**Mycolicibacterium smegmatis MSMEG_6398, Antigen 85-A**

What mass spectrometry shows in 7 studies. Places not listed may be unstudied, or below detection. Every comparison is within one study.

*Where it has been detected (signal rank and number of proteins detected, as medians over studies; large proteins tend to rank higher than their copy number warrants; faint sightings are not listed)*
- cultured cells  no. 140 of 2800 (7 studies, 17 to 400)

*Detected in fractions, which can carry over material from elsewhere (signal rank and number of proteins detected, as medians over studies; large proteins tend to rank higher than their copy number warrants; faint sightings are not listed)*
- cultured cells, ribosomes  no. 730 of 3100 (1 study)

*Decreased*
- heat shock 45 °C for 3 h vs 37 °C, wild type [Mycolicibacterium smegmatis MC2 155 cultures grown in 7H9 medium]: 1.5× (n=3)